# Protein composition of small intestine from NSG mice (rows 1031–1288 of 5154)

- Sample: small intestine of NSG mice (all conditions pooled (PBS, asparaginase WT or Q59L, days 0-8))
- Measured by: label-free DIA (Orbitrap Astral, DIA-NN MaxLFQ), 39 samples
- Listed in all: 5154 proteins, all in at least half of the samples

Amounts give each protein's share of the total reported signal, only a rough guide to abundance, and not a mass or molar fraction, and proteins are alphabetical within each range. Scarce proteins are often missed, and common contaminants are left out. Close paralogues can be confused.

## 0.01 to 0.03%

| gene | name |
| --- | --- |
| Aadac | Arylacetamide deacetylase |
| Aamdc | Mth938 domain-containing protein |
| Abcb1a | ATP-dependent translocase ABCB1 |
| Abhd6 | Monoacylglycerol lipase ABHD6 |
| Acad9 | Complex I assembly factor ACAD9, mitochondrial |
| Acin1 | Apoptotic chromatin condensation inducer in the nucleus |
| Acly | ATP-citrate synthase |
| Actl6a | Actin-like protein 6A |
| Adam10 | Disintegrin and metalloproteinase domain-containing protein 10 |
| Add3 | Gamma-adducin |
| Agpat2 | 1-acyl-sn-glycerol-3-phosphate acyltransferase beta |
| Ahcyl2 | Putative adenosylhomocysteinase 3 |
| Ahsg | Alpha-2-HS-glycoprotein |
| Ak1 | Adenylate kinase isoenzyme 1 |
| Akap12 | A-kinase anchor protein 12 |
| Akr1c14 | 3-alpha-hydroxysteroid dehydrogenase type 1 |
| Akr7a2 | Aflatoxin B1 aldehyde reductase member 2 |
| Aoc3 | Amine oxidase [copper-containing] 3 |
| Ap1m1 | AP-1 complex subunit mu-1 |
| Ap2m1 | AP-2 complex subunit mu |
| Apcs | Serum amyloid P-component |
| Apob | Apolipoprotein B-100 |
| Apoc1 | Apolipoprotein C-I |
| Arfip1 | Arfaptin-1 |
| Arpc1a | Actin-related protein 2/3 complex subunit 1A |
| Aspa | Aspartoacylase |
| Atp2b1 | Plasma membrane calcium-transporting ATPase 1 |
| B4galnt2 | Beta-1,4 N-acetylgalactosaminyltransferase 2 |
| Bckdha | 2-oxoisovalerate dehydrogenase subunit alpha, mitochondrial |
| Bdh1 | D-beta-hydroxybutyrate dehydrogenase, mitochondrial |
| Bphl | Serine hydrolase BPHL |
| Cacybp | Calcyclin-binding protein |
| Capn3 | Calpain-3 |
| Capns1 | Calpain small subunit 1 |
| Cars1 | Cysteine--tRNA ligase, cytoplasmic |
| Cds1 | Phosphatidate cytidylyltransferase 1 |
| Ceacam20 | Cell adhesion molecule CEACAM20 |
| Cgref1 | Cell growth regulator with EF hand domain protein 1 |
| Chchd2 | Coiled-coil-helix-coiled-coil-helix domain-containing protein 2 |
| Chchd3 | MICOS complex subunit Mic19 |
| Chgb | Secretogranin-1 |
| Chp1 | Calcineurin B homologous protein 1 |
| Cntn6 | Contactin-6 |
| Col15a1 | Collagen alpha-1(XV) chain |
| Col6a5 | Collagen alpha-5(VI) chain |
| Coro1b | Coronin-1B |
| Cp | Ceruloplasmin |
| Ctnnb1 | Catenin beta-1 |
| Cyfip1 | Cytoplasmic FMR1-interacting protein 1 |
| Cyp2s1 | Cytochrome P450 2S1 |
| Czib | CXXC motif containing zinc binding protein |
| Dap3 | Small ribosomal subunit protein mS29 |
| Dctn1 | Dynactin subunit 1 |
| Ddi2 | Protein DDI1 homolog 2 |
| Ddx49 | Probable ATP-dependent RNA helicase DDX49 |
| Ddx6 | Probable ATP-dependent RNA helicase DDX6 |
| Dnaja3 | DnaJ homolog subfamily A member 3, mitochondrial |
| Dnajb4 | DnaJ homolog subfamily B member 4 |
| Dnm2 | Dynamin-2 |
| Dpp3 | Dipeptidyl peptidase 3 |
| Dpyd | Dihydropyrimidine dehydrogenase [NADP(+)] |
| Dynlrb1 | Dynein light chain roadblock-type 1 |
| Eci2 | Enoyl-CoA delta isomerase 2 |
| Eftud2 | 116 kDa U5 small nuclear ribonucleoprotein component |
| Eif2a | Eukaryotic translation initiation factor 2A |
| Eif3d | Eukaryotic translation initiation factor 3 subunit D |
| Eif3h | Eukaryotic translation initiation factor 3 subunit H |
| Eif4g2 | Eukaryotic translation initiation factor 4 gamma 2 |
| Eif5b | Eukaryotic translation initiation factor 5B |
| Eloc | Elongin-C |
| Eml2 | Echinoderm microtubule-associated protein-like 2 |
| Eml4 | Echinoderm microtubule-associated protein-like 4 |
| Eps8 | Epidermal growth factor receptor kinase substrate 8 |
| Erp29 | Endoplasmic reticulum resident protein 29 |
| F11r | Junctional adhesion molecule A |
| Fahd1 | Oxaloacetate tautomerase FAHD1, mitochondrial |
| FAM120A | Constitutive coactivator of PPAR-gamma-like protein 1 |
| Fga | Fibrinogen alpha chain |
| Fgg | Fibrinogen gamma chain |
| Fn1 | Fibronectin |
| Fxr1 | RNA-binding protein FXR1 |
| G6pdx | Glucose-6-phosphate 1-dehydrogenase X |
| Galk1 | Galactokinase |
| Gc | Vitamin D-binding protein |
| Gcn1 | Stalled ribosome sensor GCN1 |
| Gipc2 | PDZ domain-containing protein GIPC2 |
| Glo1 | Lactoylglutathione lyase |
| Glyr1 | Cytokine-like nuclear factor N-PAC |
| Golgb1 | Golgin B1 |
| Gpx2 | Glutathione peroxidase 2 |
| Grb2 | Growth factor receptor-bound protein 2 |
| Gsdmd | Gasdermin-D |
| Gsr | Glutathione reductase, mitochondrial |
| Gstz1 | Maleylacetoacetate isomerase |
| Hacd3 | Very-long-chain (3R)-3-hydroxyacyl-CoA dehydratase 3 |
| Hcfc1 | Host cell factor 1 |
| Hdac1 | Histone deacetylase 1 |
| Heph | Hephaestin |
| Hibch | 3-hydroxyisobutyryl-CoA hydrolase, mitochondrial |
| Hk1 | Hexokinase-1 |
| Hmga1 | High mobility group protein HMG-I/HMG-Y |
| Hmgcs1 | Hydroxymethylglutaryl-CoA synthase, cytoplasmic |
| Hmgn5 | High mobility group nucleosome-binding domain-containing protein 5 |
| Hnf4a | Hepatocyte nuclear factor 4-alpha |
| Hnrnpl | Heterogeneous nuclear ribonucleoprotein L |
| Hras | GTPase HRas |
| Htatsf1 | 17S U2 SnRNP complex component HTATSF1 |
| Iqgap2 | Ras GTPase-activating-like protein IQGAP2 |
| Kdm1a | Lysine-specific histone demethylase 1A |
| Kif13b | Kinesin family member 13B |
| Larp1 | La-related protein 1 |
| Lars1 | Leucine--tRNA ligase, cytoplasmic |
| Lbr | Delta(14)-sterol reductase LBR |
| Lman1 | Protein ERGIC-53 |
| Lrp1 | Prolow-density lipoprotein receptor-related protein 1 |
| Lsm8 | U6 snRNA-associated Sm-like protein LSm8 |
| Map2k4 | Dual specificity mitogen-activated protein kinase kinase 4 |
| Mapre1 | Microtubule-associated protein RP/EB family member 1 |
| Mcm2 | DNA replication licensing factor MCM2 |
| Mcm3 | DNA replication licensing factor MCM3 |
| Mcm6 | DNA replication licensing factor MCM6 |
| Mdh2 | Malate dehydrogenase, mitochondrial |
| Me2 | NAD-dependent malic enzyme, mitochondrial |
| Mme | Neprilysin |
| Mogat2 | 2-acylglycerol O-acyltransferase 2 |
| Mov10 | Putative helicase MOV-10 |
| Mpst | 3-mercaptopyruvate sulfurtransferase |
| Mrpl24 | Large ribosomal subunit protein uL24m |
| Mrps5 | Small ribosomal subunit protein uS5m |
| Mug1 | Murinoglobulin-1 |
| Mybbp1a | Myb-binding protein 1A |
| Myo15b | Myosin XVB |
| Myo6 | Unconventional myosin-VI |
| Nasp | Nuclear autoantigenic sperm protein |
| Ndufa9 | NADH dehydrogenase [ubiquinone] 1 alpha subcomplex subunit 9, mitochondrial |
| Ndufaf2 | NADH dehydrogenase [ubiquinone] 1 alpha subcomplex assembly factor 2 |
| Ndufv3 | NADH dehydrogenase [ubiquinone] flavoprotein 3, mitochondrial |
| Nfib | Nuclear factor 1 B-type |
| Nid1 | Nidogen-1 |
| Nolc1 | Nucleolar and coiled-body phosphoprotein 1 |
| Nop58 | Nucleolar protein 58 |
| Nudt21 | Cleavage and polyadenylation specificity factor subunit 5 |
| Numa1 | Nuclear mitotic apparatus protein 1 |
| Nup98 | Nuclear pore complex protein Nup98-Nup96 |
| Ocln | Occludin |
| Os9 | Protein OS-9 |
| Otub1 | Ubiquitin thioesterase OTUB1 |
| Pacsin2 | Protein kinase C and casein kinase substrate in neurons protein 2 |
| Paox | Peroxisomal N(1)-acetyl-spermine/spermidine oxidase |
| Pbdc1 | Protein PBDC1 |
| Pccb | Propionyl-CoA carboxylase beta chain, mitochondrial |
| Pck1 | Phosphoenolpyruvate carboxykinase, cytosolic [GTP] |
| Pdcd6ip | Programmed cell death 6-interacting protein |
| Pdxdc1 | Pyridoxal-dependent decarboxylase domain-containing protein 1 |
| Pea15 | Astrocytic phosphoprotein PEA-15 |
| Pfdn1 | Prefoldin subunit 1 |
| Picalm | Phosphatidylinositol-binding clathrin assembly protein |
| Pigr | Polymeric immunoglobulin receptor |
| Plaa | Phospholipase A-2-activating protein |
| Plin4 | Perilipin-4 |
| Pls3 | Plastin-3 |
| Pnpo | Pyridoxine-5'-phosphate oxidase |
| Pnpt1 | Polyribonucleotide nucleotidyltransferase 1, mitochondrial |
| Ppm1b | Protein phosphatase 1B |
| Ppp1cc | Serine/threonine-protein phosphatase PP1-gamma catalytic subunit |
| Ppp1r12c | Protein phosphatase 1 regulatory subunit 12C |
| Ppp3ca | Protein phosphatase 3 catalytic subunit alpha |
| Ppp6r1 | Serine/threonine-protein phosphatase 6 regulatory subunit 1 |
| Prmt5 | Protein arginine N-methyltransferase 5 |
| Psmc2 | 26S proteasome regulatory subunit 7 |
| Psmd14 | 26S proteasome non-ATPase regulatory subunit 14 |
| Psmd7 | 26S proteasome non-ATPase regulatory subunit 7 |
| Psmd9 | 26S proteasome non-ATPase regulatory subunit 9 |
| Ptgr3 | Prostaglandin reductase-3 |
| Pycard | Apoptosis-associated speck-like protein containing a CARD |
| Rab35 | Ras-related protein Rab-35 |
| Rad23a | UV excision repair protein RAD23 homolog A |
| Ranbp1 | Ran-specific GTPase-activating protein |
| Ranbp2 | E3 SUMO-protein ligase RanBP2 |
| Rangap1 | Ran GTPase-activating protein 1 |
| Rap1a | Ras-related protein Rap-1A |
| Rars1 | Arginine--tRNA ligase, cytoplasmic |
| Rbm25 | RNA-binding protein 25 |
| Rbm47 | RNA-binding protein 47 |
| Rbmx | RNA-binding motif protein, X chromosome |
| Rbp2 | Retinol-binding protein 2 |
| Rcn3 | Reticulocalbin-3 |
| Rdx | Radixin |
| Reep6 | Receptor expression-enhancing protein 6 |
| Reg4 | Regenerating islet-derived protein 4 |
| Rfk | Riboflavin kinase |
| Rif1 | Telomere-associated protein RIF1 |
| Rpl23 | Large ribosomal subunit protein uL14 |
| Rpl30 | Large ribosomal subunit protein eL30 |
| Rps20 | Small ribosomal subunit protein uS10 |
| Rps6ka3 | Ribosomal protein S6 kinase alpha-3 |
| Rtl1 | Retrotransposon-like protein 1 |
| RTRAF | RNA transcription, translation and transport factor protein |
| Ruvbl1 | RuvB-like 1 |
| Ruvbl2 | RuvB-like 2 |
| Sap30bp | SAP30-binding protein |
| Sbds | Ribosome maturation protein SBDS |
| Sdf4 | 45 kDa calcium-binding protein |
| Sec13 | Protein SEC13 homolog |
| Sec14l2 | SEC14-like protein 2 |
| Sec23a | Protein transport protein Sec23A |
| Sema4a | Semaphorin-4A |
| Sephs1 | Selenide, water dikinase 1 |
| Sgta | Small glutamine-rich tetratricopeptide repeat-containing protein alpha |
| Sh3bgrl2 | SH3 domain-binding glutamic acid-rich-like protein 2 |
| Skp1 | S-phase kinase-associated protein 1 |
| Slc16a1 | Monocarboxylate transporter 1 |
| Slc25a10 | Mitochondrial dicarboxylate carrier |
| Slc25a12 | Electrogenic aspartate/glutamate antiporter SLC25A12, mitochondrial |
| Slc4a4 | Electrogenic sodium bicarbonate cotransporter 1 |
| Smarca5 | SWI/SNF-related matrix-associated actin-dependent regulator of chromatin subfamily A member 5 |
| Smarcc2 | SWI/SNF complex subunit SMARCC2 |
| Snx1 | Sorting nexin-1 |
| Snx7 | Sorting nexin-7 |
| Snx9 | Sorting nexin-9 |
| Srp68 | Signal recognition particle subunit SRP68 |
| Srsf5 | Serine/arginine-rich splicing factor 5 |
| Srxn1 | Sulfiredoxin-1 |
| St14 | Suppressor of tumorigenicity 14 protein homolog |
| Stoml2 | Stomatin-like protein 2, mitochondrial |
| Stt3a | Dolichyl-diphosphooligosaccharide--protein glycosyltransferase subunit STT3A |
| Stx7 | Syntaxin-7 |
| Sult2b1 | Sulfotransferase 2B1 |
| Tardbp | TAR DNA-binding protein 43 |
| Tax1bp3 | Tax1-binding protein 3 |
| Tf | Serotransferrin |
| Tgfb1i1 | Transforming growth factor beta-1-induced transcript 1 protein |
| Thop1 | Thimet oligopeptidase |
| Tjp2 | Tight junction protein 2 |
| Tm9sf1 | Transmembrane 9 superfamily member 1 |
| Tmed10 | Transmembrane emp24 domain-containing protein 10 |
| Tmed9 | Transmembrane emp24 domain-containing protein 9 |
| Tmx1 | Thioredoxin-related transmembrane protein 1 |
| Tpd52l2 | Tumor protein D54 |
| Tpk1 | Thiamine pyrophosphokinase 1 |
| Tpr | Nucleoprotein TPR |
| Trappc3 | Trafficking protein particle complex subunit 3 |
| Ttc38 | Tetratricopeptide repeat protein 38 |
| Ttn | Titin |
| Ttr | Transthyretin |
| Tubb6 | Tubulin beta-6 chain |
| Txndc12 | Thioredoxin domain-containing protein 12 |
| Txnrd1 | Thioredoxin reductase 1, cytoplasmic |
| Uba7 | Ubiquitin-like modifier-activating enzyme 7 |
| Ubtf | Nucleolar transcription factor 1 |
| Uchl1 | Ubiquitin carboxyl-terminal hydrolase isozyme L1 |
| Vars1 | Valine--tRNA ligase |
| Vasp | Vasodilator-stimulated phosphoprotein |
| Vdac3 | Non-selective voltage-gated ion channel VDAC3 |
| Vps26a | Vacuolar protein sorting-associated protein 26A |
| Washc5 | WASH complex subunit 5 |
| Ybx3 | Y-box-binding protein 3 |
| Ythdf3 | YTH domain-containing family protein 3 |